== HPDL – 4-hydroxyphenylpyruvate dioxygenase in Sus scrofa [A0A8W4F766] ==

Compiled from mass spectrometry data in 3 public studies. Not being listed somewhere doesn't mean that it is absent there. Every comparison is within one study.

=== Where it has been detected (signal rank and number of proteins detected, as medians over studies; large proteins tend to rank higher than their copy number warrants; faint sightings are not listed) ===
  cerebral cortex — #1700 of 4600 (1 study)
  caudate nucleus — #2200 of 5100 (1 study)
  longissimus dorsi muscle — #3300 of 5100 (1 study)
  anterior pituitary cells — #4300 of 6400 (1 study)